== Tc00.1047053506925.480, Ribokinase, Trypanosoma cruzi [Q4E4K4] ==

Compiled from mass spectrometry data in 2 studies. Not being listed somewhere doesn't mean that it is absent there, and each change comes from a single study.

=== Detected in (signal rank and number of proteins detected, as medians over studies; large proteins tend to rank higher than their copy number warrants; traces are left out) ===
- cultured cells; #380 of 1900 (1 study)
- cultured cells; #700 of 1900 (1 study)
- trypomastigotes; #970 of 3400 (1 study)
- amastigotes; #1300 of 4700 (1 study)
- epimastigotes; #3100 of 7500 (1 study)